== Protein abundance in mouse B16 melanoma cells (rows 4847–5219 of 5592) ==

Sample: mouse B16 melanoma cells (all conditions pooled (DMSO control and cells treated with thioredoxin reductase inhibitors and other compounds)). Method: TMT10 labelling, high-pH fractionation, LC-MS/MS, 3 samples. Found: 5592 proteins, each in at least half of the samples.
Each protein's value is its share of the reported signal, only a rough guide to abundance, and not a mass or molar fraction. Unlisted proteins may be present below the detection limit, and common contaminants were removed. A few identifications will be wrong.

Gene name,Accession,Protein,Abundance (ppm)
Hif1an,Q8BLR9,Hypoxia-inducible factor 1-alpha inhibitor,18
Slc25a17,O70579,Peroxisomal membrane protein PMP34,18
Nbea,Q9EPN1,Neurobeachin,18
Poc1a,Q8JZX3,POC1 centriolar protein homolog A,18
Slc38a10,Q5I012,Solute carrier family 38 member 10,18
Cant1,Q8VCF1,Soluble calcium-activated nucleotidase 1,18
Prpf40b,Q80W14,Pre-mRNA-processing factor 40 homolog B,18
Siae,P70665,Sialate O-acetylesterase,18
Pik3r2,O08908,Phosphatidylinositol 3-kinase regulatory subunit beta,18
Rtf2,Q99K95,Replication termination factor 2,18
Clk3,O35492,Dual specificity protein kinase CLK3,18
Tmem147,Q9CQG6,BOS complex subunit TMEM147,18
Rora,P51448,Nuclear receptor ROR-alpha,18
Fntb,D3YWJ4,Protein farnesyltransferase subunit beta,18
Ccdc186,Q8C9S4,Coiled-coil domain-containing protein 186,18
Lsm1,Q8VC85,U6 snRNA-associated Sm-like protein LSm1,18
Bacc1,Q9DCT6,BPTF-associated chromatin complex component 1,18
Nsrp1,Q5NCR9,Nuclear speckle splicing regulatory protein 1,18
Dgkd,E9PUQ8,Diacylglycerol kinase delta,18
Dcun1d4,Q8CCA0,DCN1-like protein 4,18
Zfyve21,Q8VCM3,Zinc finger FYVE domain-containing protein 21,18
Nsun4,Q9CZ57,5-cytosine rRNA methyltransferase NSUN4,17
Slc6a9,P28571,Sodium- and chloride-dependent glycine transporter 1,17
Dnph1,Q80VJ3,5-hydroxymethyl-dUMP N-hydrolase,17
Akap2,A2API8,,17
Fdx1,P46656,"Adrenodoxin, mitochondrial",17
Cdk13,Q69ZA1,Cyclin-dependent kinase 13,17
Q3U6N9,Q3U6N9,UPF0488 protein C8orf33 homolog,17
Zc3h13,E9Q784,Zinc finger CCCH domain-containing protein 13,17
Atf7,Q8R0S1,Cyclic AMP-dependent transcription factor ATF-7,17
Pigb,Q9JJQ0,"GPI alpha-1,2-mannosyltransferase 3",17
Ap3m2,Q8R2R9,AP-3 complex subunit mu-2,17
Wdr73,Q9CWR1,Integrator complex assembly factor WDR73,17
Atp13a3,Q5XF89,Polyamine-transporting ATPase 13A3,17
Sike1,Q9CPR7,Suppressor of IKBKE 1,17
Mtmr14,Q8VEL2,"Phosphatidylinositol-3,5-bisphosphate 3-phosphatase MTMR14",17
Ngly1,Q9JI78,Peptide-N(4)-(N-acetyl-beta-glucosaminyl)asparagine amidase,17
Sft2d2,Q8VD57,Vesicle transport protein SFT2B,17
Ndufv3,Q3U422,NADH:ubiquinone oxidoreductase core subunit V3,17
Ier3ip1,Q9CR20,Immediate early response 3-interacting protein 1,17
Borcs6,Q9D6W8,BLOC-1-related complex subunit 6,17
Ccna2,P51943,Cyclin-A2,17
Ndufaf3,Q9JKL4,NADH dehydrogenase [ubiquinone] 1 alpha subcomplex assembly factor 3,17
Wdr76,A6PWY4,WD repeat-containing protein 76,17
Dhrs13,Q5SS80,Dehydrogenase/reductase SDR family member 13,17
Klhdc10,Q6PAR0,Kelch domain-containing protein 10,17
Slc31a1,Q8K211,High affinity copper uptake protein 1,17
Pex10,B1AUE5,Peroxisome biogenesis factor 10,17
Dguok,Q9QX60,"Deoxyguanosine kinase, mitochondrial",17
Mrpl54,Q9CPW3,Large ribosomal subunit protein mL54,17
Anks1a,P59672,Ankyrin repeat and SAM domain-containing protein 1A,17
Spryd7,Q3TFQ1,SPRY domain-containing protein 7,17
Znrf2,Q71FD5,E3 ubiquitin-protein ligase ZNRF2,17
Dph1,Q5NCQ5,2-(3-amino-3-carboxypropyl)histidine synthase subunit 1,17
Eif2ak3,Q9Z2B5,Eukaryotic translation initiation factor 2-alpha kinase 3,17
Arf2,Q8BSL7,ADP-ribosylation factor 2,17
Rrn3,B2RS91,RNA polymerase I-specific transcription initiation factor RRN3,17
Spsb2,O88838,SPRY domain-containing SOCS box protein 2,17
Phldb2,Q8K1N2,Pleckstrin homology-like domain family B member 2,17
Entpd2,O55026,Ectonucleoside triphosphate diphosphohydrolase 2,17
Josd2,Q9CR30,Josephin-2,17
Dync2li1,Q8K0T2,Cytoplasmic dynein 2 light intermediate chain 1,17
Dus2,Q9D7B1,tRNA-dihydrouridine(20) synthase [NAD(P)+]-like,17
Gspt2,Q149F3,Eukaryotic peptide chain release factor GTP-binding subunit ERF3B,17
Taf5,Q8C092,Transcription initiation factor TFIID subunit 5,17
Pkp4,Q68FH0,Plakophilin-4,17
Slc35c1,Q8BLX4,GDP-fucose transporter 1,17
Slc25a25/Slc25a23,A2ASZ8,Mitochondrial adenyl nucleotide antiporter SLC25A25,17
Pyroxd1,Q3TMV7,Pyridine nucleotide-disulfide oxidoreductase domain-containing protein 1,17
Syne1,Q6ZWR6,Nesprin-1,17
Dph2,Q9CR25,2-(3-amino-3-carboxypropyl)histidine synthase subunit 2,17
Dpy30,Q99LT0,Protein dpy-30 homolog,17
Dap,Q91XC8,Death-associated protein 1,17
Sesn2,P58043,Sestrin-2,17
Ap4s1,Q9WVL1,AP-4 complex subunit sigma-1,17
Clasrp,Q8CFC7,CLK4-associating serine/arginine rich protein,17
Nudt7,Q99P30,Peroxisomal coenzyme A diphosphatase NUDT7,16
Baz2a,Q91YE5,Bromodomain adjacent to zinc finger domain protein 2A,16
Neil2,Q6R2P8,Endonuclease 8-like 2,16
Cebpb,P28033,CCAAT/enhancer-binding protein beta,16
Klhl11,Q8CE33,Kelch-like protein 11,16
Lrch4,Q921G6,Leucine-rich repeat and calponin homology domain-containing protein 4,16
Ehbp1,Q69ZW3,EH domain-binding protein 1,16
Fibp,Q9JI19,Acidic fibroblast growth factor intracellular-binding protein,16
Scamp2,Q9ERN0,Secretory carrier-associated membrane protein 2,16
Abi2,P62484,Abl interactor 2,16
Gde1,Q9JL56,Glycerophosphodiester phosphodiesterase 1,16
Garre1,Q8C5X1,Granule associated Rac and RHOG effector 1,16
Hvcn1,Q3U2S8,Voltage-gated hydrogen channel 1,16
Pias1,O88907,E3 SUMO-protein ligase PIAS1,16
Mospd2,Q9CWP6,Motile sperm domain-containing protein 2,16
Plekha7,Q3UIL6,Pleckstrin homology domain-containing family A member 7,16
Fkbp14,P59024,Peptidyl-prolyl cis-trans isomerase FKBP14,16
Fgf1,P61148,Fibroblast growth factor 1,16
Psmg3,Q9CZH3,Proteasome assembly chaperone 3,16
Numb,Q9QZS3,Protein numb homolog,16
Tdg,P56581,G/T mismatch-specific thymine DNA glycosylase,16
Ctu1,Q99J10,Cytoplasmic tRNA 2-thiolation protein 1,16
Spc25,Q3UA16,Kinetochore protein Spc25,16
Rnf126,Q91YL2,E3 ubiquitin-protein ligase RNF126,16
Bcl9,Q9D219,B-cell CLL/lymphoma 9 protein,16
Pomp,Q9CQT5,Proteasome maturation protein,16
Sco2,Q8VCL2,"Protein SCO2 homolog, mitochondrial",16
Dapk3,O54784,Death-associated protein kinase 3,16
Psrc1,Q9D0P7,Proline/serine-rich coiled-coil protein 1,16
Rasa2,P58069,Ras GTPase-activating protein 2,16
Tbc1d22a,Q8R5A6,TBC1 domain family member 22A,16
Amfr,Q9R049,E3 ubiquitin-protein ligase AMFR,16
Sdsl,Q8R238,Serine dehydratase-like,16
Chchd7,Q8K2Q5,Coiled-coil-helix-coiled-coil-helix domain-containing protein 7,16
Dgki,D3YWQ0,Diacylglycerol kinase iota,16
Rabac1,Q9Z0S9,Prenylated Rab acceptor protein 1,16
Bnip3l,Q9Z2F7,BCL2/adenovirus E1B 19 kDa protein-interacting protein 3-like,16
Mfn2,Q80U63,Mitofusin-2,16
Nsd2,Q8BVE8,Histone-lysine N-methyltransferase NSD2,16
Arb2a,Q3TNH5,Cotranscriptional regulator ARB2A,16
Rbm33,Q9CXK9,RNA-binding protein 33,16
Cdc42bpg,Q80UW5,Serine/threonine-protein kinase MRCK gamma,16
Klhl20,Q8VCK5,Kelch-like protein 20,16
Smn1,P97801,Survival motor neuron protein,16
Tfap2a,P34056,Transcription factor AP-2-alpha,16
Rassf2,Q8BMS9,Ras association domain-containing protein 2,16
Polr3f,Q921X6,DNA-directed RNA polymerase III subunit RPC6,16
Timm10,P62073,Mitochondrial import inner membrane translocase subunit Tim10,16
Myo19,Q5SV80,Unconventional myosin-XIX,16
Carhsp1,Q9CR86,Calcium-regulated heat stable protein 1,16
Abl2,Q4JIM5,Tyrosine-protein kinase ABL2,16
Arhgap21,Q6DFV3,Rho GTPase-activating protein 21,16
Nhlrc3,Q8CCH2,NHL repeat-containing protein 3,16
Birc5,O70201,Baculoviral IAP repeat-containing protein 5,16
Traf6,P70196,TNF receptor-associated factor 6,16
Mgarp,Q8VI64,Protein MGARP,16
Dennd5b,A2RSQ0,DENN domain-containing protein 5B,16
Cdkn2aipnl,Q9D211,CDKN2AIP N-terminal-like protein,16
Tbc1d1,Q60949,TBC1 domain family member 1,15
Ube2v1,Q9CZY3,Ubiquitin-conjugating enzyme E2 variant 1,15
Inip,Q3TXT3,SOSS complex subunit C,15
Fgfr1op2,Q9CRA9,FGFR1 oncogene partner 2 homolog,15
Haus5,Q9D786,HAUS augmin-like complex subunit 5,15
Mrps18b,Q99N84,Small ribosomal subunit protein mS40,15
Grpel2,O88396,"GrpE protein homolog 2, mitochondrial",15
Aptx,Q7TQC5,Aprataxin,15
Kif7,B7ZNG0,Kinesin-like protein KIF7,15
Slbp,P97440,Histone RNA hairpin-binding protein,15
Spg11,Q3UHA3,Spatacsin,15
Tarbp1,E9Q368,tRNA (guanosine(18)-2'-O)-methyltransferase TARBP1,15
Mfsd5,Q921Y4,Molybdate-anion transporter,15
Eapp,Q5BU09,E2F-associated phosphoprotein,15
B4galt1,P15535,"Beta-1,4-galactosyltransferase 1",15
Chpf2,Q3UU43,Hexosyltransferase,15
Abhd17b,Q7M759,Alpha/beta hydrolase domain-containing protein 17B,15
Cyb5r4,Q3TDX8,Cytochrome b5 reductase 4,15
Afap1,Q80YS6,Actin filament-associated protein 1,15
Cnnm2,Q3TWN3,Metal transporter CNNM2,15
Ints5,Q8CHT3,Integrator complex subunit 5,15
Ift74,Q8BKE9,Intraflagellar transport protein 74 homolog,15
Hyal1,Q91ZJ9,Hyaluronidase-1,15
Cxxc1,Q9CWW7,CXXC-type zinc finger protein 1,15
Zcchc17,Q9ESX4,Zinc finger CCHC domain-containing protein 17,15
Cyth2,P63034,Cytohesin-2,15
Clptm1l,Q8BXA5,Lipid scramblase CLPTM1L,15
Gabarapl1,Q8R3R8,Gamma-aminobutyric acid receptor-associated protein-like 1,15
Fmn1,Q05860,Formin-1,15
Rad18,Q9QXK2,E3 ubiquitin-protein ligase RAD18,15
Tmppe,D3Z286,Transmembrane protein with metallophosphoesterase domain,15
Sdc2,P43407,Syndecan-2,15
Taf7,Q9R1C0,Transcription initiation factor TFIID subunit 7,15
Cybc1,Q3TYS2,Cytochrome b-245 chaperone 1,15
Casc3,Q8K3W3,Protein CASC3,15
Mlst8,Q9DCJ1,Target of rapamycin complex subunit LST8,15
Mettl14,Q3UIK4,N(6)-adenosine-methyltransferase non-catalytic subunit METTL14,15
Rhoq,Q8R527,Rho-related GTP-binding protein RhoQ,15
Hltf,Q6PCN7,Helicase-like transcription factor,15
Zmym4,A2A791,Zinc finger MYM-type protein 4,15
Tomm20,Q9DCC8,Mitochondrial import receptor subunit TOM20 homolog,15
F8a1,Q00558,40-kDa huntingtin-associated protein,15
Xrcc4,Q924T3,DNA repair protein XRCC4,15
Gng7,Q61016,Guanine nucleotide-binding protein G(I)/G(S)/G(O) subunit gamma-7,15
Dnajc16,Q80TN4,DnaJ homolog subfamily C member 16,15
Inpp5f,Q8CDA1,Phosphatidylinositide phosphatase SAC2,15
Slc67a1,Q78KK3,Solute carrier family 22 member 18,15
Zmiz2,Q8CIE2,Zinc finger MIZ domain-containing protein 2,15
Mapkapk3,Q3UMW7,MAP kinase-activated protein kinase 3,15
Ric1,Q69ZJ7,Guanine nucleotide exchange factor subunit RIC1,15
Mapk12,O08911,Mitogen-activated protein kinase 12,15
Tmem230,Q8CIB6,Transmembrane protein 230,14
Kctd2,Q4VBE7,Potassium channel tetramerisation domain containing 2,14
Wwox,Q91WL8,WW domain-containing oxidoreductase,14
Map2k6,P70236,Dual specificity mitogen-activated protein kinase kinase 6,14
Sts,P50427,Steryl-sulfatase,14
Sox9,Q04887,Transcription factor SOX-9,14
Ino80,Q6ZPV2,Chromatin-remodeling ATPase INO80,14
Ctdspl2,Q8BG15,CTD small phosphatase-like protein 2,14
Polr2d,Q9D7M8,DNA-directed RNA polymerase II subunit RPB4,14
Mast3,Q3U214,Microtubule-associated serine/threonine-protein kinase 3,14
Slc35a2,Q9R0M8,UDP-galactose translocator,14
Mrgbp,Q9DAT2,MRG/MORF4L-binding protein,14
Cwf19l2,Q8BG79,CWF19-like protein 2,14
Polrmt,Q8BKF1,"DNA-directed RNA polymerase, mitochondrial",14
Lsm3,P62311,U6 snRNA-associated Sm-like protein LSm3,14
Pex1,Q5BL07,Peroxisomal ATPase PEX1,14
Usp40,Q8BWR4,Ubiquitin carboxyl-terminal hydrolase 40,14
Sepsecs,Q6P6M7,O-phosphoseryl-tRNA(Sec) selenium transferase,14
Tnip1,Q9WUU8,TNFAIP3-interacting protein 1,14
Jag1,Q9QXX0,Protein jagged-1,14
Lamb2,Q61292,Laminin subunit beta-2,14
Hpse,Q6YGZ1,Heparanase,14
Unk,Q8BL48,RING finger protein unkempt homolog,14
Phaf1,Q922R1,Phagosome assembly factor 1,14
Nfkbib,Q60778,NF-kappa-B inhibitor beta,14
Custos,Q3UY34,Protein CUSTOS,14
Kgd4,Q9CQX8,Alpha-ketoglutarate dehydrogenase component 4,14
Bloc1s4,Q8VED2,Biogenesis of lysosome-related organelles complex 1 subunit 4,14
Pkp2,Q9CQ73,Plakophilin-2,14
Gtf2a1,Q99PM3,Transcription initiation factor IIA subunit 1,14
Herpud1,Q9JJK5,Homocysteine-responsive endoplasmic reticulum-resident ubiquitin-like domain member 1 protein,14
Tuba8,Q9JJZ2,Tubulin alpha-8 chain,14
Jun,P05627,Transcription factor Jun,14
Atp9b,P98195,Probable phospholipid-transporting ATPase IIB,14
Xpc,P51612,DNA repair protein complementing XP-C cells homolog,14
Ccdc102a,Q3TMW1,Coiled-coil domain-containing protein 102A,14
Ap4m1,Q9JKC7,AP-4 complex subunit mu-1,14
Asf1a,Q9CQE6,Histone chaperone ASF1A,14
Rbm38/Rbm24,Q62176,RNA-binding protein 38,14
Isca2,Q9DCB8,"Iron-sulfur cluster assembly 2 homolog, mitochondrial",13
Mrpl34,Q99N91,Large ribosomal subunit protein bL34m,13
Ube2e3,P52483,Ubiquitin-conjugating enzyme E2 E3,13
Ubash3b,Q8BGG7,Ubiquitin-associated and SH3 domain-containing protein B,13
Mad2l1bp,Q9DCX1,MAD2L1-binding protein,13
Arhgap9,Q8QZW8,Rho GTPase activating protein 9,13
Lrif1,Q8CDD9,Ligand-dependent nuclear receptor-interacting factor 1,13
Tbc1d22b,Q80VE5,"TBC1 domain family, member 22B",13
Lcp1,Q61233,Plastin-2,13
Mpv17,P19258,Mitochondrial inner membrane protein Mpv17,13
Polr2m,Q6P6I6,DNA-directed RNA polymerase II subunit GRINL1A,13
Gng10,Q9CXP8,Guanine nucleotide-binding protein G(I)/G(S)/G(O) subunit gamma-10,13
Usp25,P57080,Ubiquitin carboxyl-terminal hydrolase 25,13
Trmt1,Q3TX08,tRNA (guanine(26)-N(2))-dimethyltransferase,13
Polr3e,Q9CZT4,DNA-directed RNA polymerase III subunit RPC5,13
Smg1,Q8BKX6,Serine/threonine-protein kinase SMG1,13
Gemin6,Q9CX53,Gem-associated protein 6,13
Poglut3,G5E897,Protein O-glucosyltransferase 3,13
Chmp1b2,Q9CQD4,Charged multivesicular body protein 1B2,13
Brd3,Q8K2F0,Bromodomain-containing protein 3,13
Nmnat1,Q9EPA7,Nicotinamide/nicotinic acid mononucleotide adenylyltransferase 1,13
Golm1,Q91XA2,Golgi membrane protein 1,13
Kdm2a,P59997,Lysine-specific demethylase 2A,13
Hemk2,Q6SKR2,Methyltransferase HEMK2,13
Pla2g12a,Q9EPR2,Group XIIA secretory phospholipase A2,13
Klhl42,Q8BFQ9,Kelch-like protein 42,13
Creb1,Q01147,Cyclic AMP-responsive element-binding protein 1,13
Ppfia4,A0A087WPM2,"Protein tyrosine phosphatase, receptor type, f polypeptide (PTPRF),-interacting protein (liprin), alpha 4",13
Eef2k,O08796,Eukaryotic elongation factor 2 kinase,13
Slc25a36,Q922G0,Solute carrier family 25 member 36,13
Mrpl32,Q9DCI9,Large ribosomal subunit protein bL32m,13
Ticrr,Q8BQ33,Treslin,13
Pole,Q9WVF7,DNA polymerase epsilon catalytic subunit A,13
Ift57,Q8BXG3,Intraflagellar transport protein 57 homolog,13
Med19,Q8C1S0,Mediator of RNA polymerase II transcription subunit 19,13
Septin5,Q9Z2Q6,Septin-5,13
Znf385a,Q8VD12,Zinc finger protein 385A,13
Ift43,Q9DA69,Intraflagellar transport protein 43 homolog,13
Mettl2,Q8BMK1,tRNA N(3)-cytidine methyltransferase METTL2,13
Samtor,Q8BXK4,S-adenosylmethionine sensor upstream of mTORC1,13
Wwp2,Q9DBH0,NEDD4-like E3 ubiquitin-protein ligase WWP2,13
Arl5a,Q80ZU0,ADP-ribosylation factor-like protein 5A,13
Wdr59,Q8C0M0,GATOR2 complex protein WDR59,13
Mpp2,Q9WV34,MAGUK p55 subfamily member 2,13
Mrpl42,Q9CPV3,Large ribosomal subunit protein mL42,13
Mbnl2,Q8C181,Muscleblind-like protein 2,13
Mtmr1,Q9Z2C4,Phosphatidylinositol-3-phosphate phosphatase MTMR1,13
Eef1akmt4/Eef1akmt4-Ece2,P0DPE0,EEF1A lysine methyltransferase 4,13
Metap1d,Q9CPW9,"Methionine aminopeptidase 1D, mitochondrial",13
Tmem177,Q8BPE4,Transmembrane protein 177,13
Zfpl1,Q9DB43,Zinc finger protein-like 1,13
Gatb,Q99JT1,"Glutamyl-tRNA(Gln) amidotransferase subunit B, mitochondrial",12
Pex6,Q99LC9,Peroxisomal ATPase PEX6,12
Edem1,Q925U4,ER degradation-enhancing alpha-mannosidase-like protein 1,12
Fbll1,Q80WS3,RNA 2'-O-methyltransferase FBLL1,12
Ascc1,Q9D8Z1,Activating signal cointegrator 1 complex subunit 1,12
Rnf130,Q8VEM1,E3 ubiquitin-protein ligase RNF130,12
Kbtbd4,Q8R179,Kelch repeat and BTB domain-containing protein 4,12
Wdr44,Q6NVE8,WD repeat-containing protein 44,12
Tbck,Q8BM85,TBC domain-containing protein kinase-like protein,12
Ggact,Q923B0,Gamma-glutamylaminecyclotransferase,12
Gpr180,Q8BPS4,Integral membrane protein GPR180,12
Cyria,Q8BHZ0,CYFIP-related Rac1 interactor A,12
Tbc1d24,Q3UUG6,TBC1 domain family member 24,12
Mitd1,Q8VDV8,MIT domain-containing protein 1,12
Slc25a40,Q8BGP6,Mitochondrial glutathione transporter SLC25A40,12
Scnm1,Q8K136,Sodium channel modifier 1,12
Rin3,P59729,Ras and Rab interactor 3,12
Gabarap,Q9DCD6,Gamma-aminobutyric acid receptor-associated protein,12
Selenos,Q9BCZ4,Selenoprotein S,12
Mier1,Q5UAK0,Mesoderm induction early response protein 1,12
Ttc3,O88196,E3 ubiquitin-protein ligase TTC3,12
Yif1b,Q9CX30,Protein YIF1B,12
Rrm2b,Q6PEE3,Ribonucleoside-diphosphate reductase subunit M2 B,12
Cnot6l,Q8VEG6,CCR4-NOT transcription complex subunit 6-like,12
Mettl21A,Q9CQL0,Protein N-lysine methyltransferase METTL21A,12
Gm55359,A0A2I3BQS8,"Predicted gene, 55359",12
Sdhaf2,Q8C6I2,"Succinate dehydrogenase assembly factor 2, mitochondrial",12
Exoc6,Q8R313,Exocyst complex component 6,12
Cdkn2c,Q60772,Cyclin-dependent kinase 4 inhibitor C,12
Taf6,Q62311,Transcription initiation factor TFIID subunit 6,12
Polr2k,Q63871,"DNA-directed RNA polymerases I, II, and III subunit RPABC4",12
Hook2,Q7TMK6,Protein Hook homolog 2,12
Plp2,Q9R1Q7,Proteolipid protein 2,12
Hmgn1,P18608,Non-histone chromosomal protein HMG-14,12
Sec61g,P60060,Protein transport protein Sec61 subunit gamma,12
Pitpnc1,Q8K4R4,Cytoplasmic phosphatidylinositol transfer protein 1,12
Cilp2,D3Z7H8,Cartilage intermediate layer protein 2,12
Ncoa4,Q5U4H9,Nuclear receptor coactivator 4,12
Lrrc14,Q8VC16,Leucine-rich repeat-containing protein 14,12
Tmem201,A2A8U2,Transmembrane protein 201,12
Pex16,Q91XC9,Peroxisomal membrane protein PEX16,12
Tmem260,Q8BMD6,Protein O-mannosyl-transferase TMEM260,12
Marf1,Q8BJ34,Meiosis regulator and mRNA stability factor 1,12
Chd1l,Q9CXF7,Chromodomain-helicase-DNA-binding protein 1-like,12
Pole2,O54956,DNA polymerase epsilon subunit 2,12
Cmc2,Q8K199,COX assembly mitochondrial protein 2 homolog,12
Snrpd1,P62315,Small nuclear ribonucleoprotein Sm D1,12
Prorp,Q8JZY4,Mitochondrial ribonuclease P catalytic subunit,12
Cask,O70589,Peripheral plasma membrane protein CASK,12
Kdm5a,Q3UXZ9,Lysine-specific demethylase 5A,12
Sirt1,Q923E4,NAD-dependent protein deacetylase sirtuin-1,11
Ptpn9,O35239,Tyrosine-protein phosphatase non-receptor type 9,11
Reep3,Q99KK1,Receptor expression-enhancing protein 3,11
Lpcat1,Q3TFD2,Lysophosphatidylcholine acyltransferase 1,11
Armcx3,Q8BHS6,Armadillo repeat-containing X-linked protein 3,11
Tgs1,Q923W1,Trimethylguanosine synthase,11
Cacul1,Q8R0X2,CDK2-associated and cullin domain-containing protein 1,11
Map2k7,Q8CE90,Dual specificity mitogen-activated protein kinase kinase 7,11
Ddit3,P35639,DNA damage-inducible transcript 3 protein,11
Cox20,Q9D7J4,"Cytochrome c oxidase assembly protein COX20, mitochondrial",11
Ercc1,P07903,DNA excision repair protein ERCC-1,11
Q8C3W1,Q8C3W1,Uncharacterized protein C1orf198 homolog,11
Ap4e1,Q80V94,AP-4 complex subunit epsilon-1,11
Mterf3,Q8R3J4,"Transcription termination factor 3, mitochondrial",11
Terf2,O35144,Telomeric repeat-binding factor 2,11
Dhx33,Q80VY9,ATP-dependent RNA helicase DHX33,11
Med29,Q9DB91,Mediator of RNA polymerase II transcription subunit 29,11
Dck,P43346,Deoxycytidine kinase,11
Agfg2,Q80WC7,Arf-GAP domain and FG repeat-containing protein 2,11
Nagpa,Q8BJ48,N-acetylglucosamine-1-phosphodiester alpha-N-acetylglucosaminidase,11
Pde11a,P0C1Q2,"Dual 3',5'-cyclic-AMP and -GMP phosphodiesterase 11A",11
G6pc3,Q6NSQ9,Glucose-6-phosphatase 3,11
Fbxw11,Q5SRY7,F-box/WD repeat-containing protein 11,11
Gstm6,O35660,Glutathione S-transferase Mu 6,11
Mthfsd,D3Z4L1,Methenyltetrahydrofolate synthase domain-containing protein,11
Rpp14,Q9CQH8,Ribonuclease P protein subunit p14,11
Rnaseh2c,Q9CQ18,Ribonuclease H2 subunit C,11
Pld1,Q9Z280,Phospholipase D1,11
Scarf2,P59222,Scavenger receptor class F member 2,11
Fxn,O35943,"Frataxin, mitochondrial",11
Cept1,Q8BGS7,Choline/ethanolaminephosphotransferase 1,11
Cox6a1,P43024,"Cytochrome c oxidase subunit 6A1, mitochondrial",11
Rc3h1,Q4VGL6,Roquin-1,11
Plscr3,Q9JIZ9,Phospholipid scramblase 3,11
Clcn3,P51791,H(+)/Cl(-) exchange transporter 3,11
Fam221a,Q8C790,Protein FAM221A,11
Eif4enif1,Q9EST3,Eukaryotic translation initiation factor 4E transporter,11
Mrpl52,Q9D0Y8,Large ribosomal subunit protein mL52,11
Tssc4,Q9JHE7,U5 small nuclear ribonucleoprotein TSSC4,11
Smyd3,Q9CWR2,Histone-lysine N-methyltransferase SMYD3,11
Tcf25,Q8R3L2,Ribosome quality control complex subunit TCF25,11
Fbln5,Q9WVH9,Fibulin-5,11
Ing1,Q9QXV3,Inhibitor of growth protein 1,11
Q5EBG8,Q5EBG8,Uncharacterized protein C1orf50 homolog,11
Pcf11,G3X9Z4,Pre-mRNA cleavage complex 2 protein Pcf11,11
Mms22l,B1AUR6,Protein MMS22-like,11
Arl6ip4,Q9JM93,ADP-ribosylation factor-like protein 6-interacting protein 4,11
Lats1,Q8BYR2,Serine/threonine-protein kinase LATS1,11